Title: M0Z9Y8 Glutamate--cysteine ligase, Hordeum vulgare

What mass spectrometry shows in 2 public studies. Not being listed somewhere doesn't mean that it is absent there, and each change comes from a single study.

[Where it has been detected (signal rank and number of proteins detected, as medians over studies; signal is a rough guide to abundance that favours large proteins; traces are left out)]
root	no. 270 of 1900 (1 study)
shoot	no. 520 of 1800 (1 study)
root tip	no. 2500 of 3900 (1 study)

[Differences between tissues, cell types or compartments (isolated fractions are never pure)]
Hordeum vulgare; shoot vs root, untreated: 1.8x lower (n=3)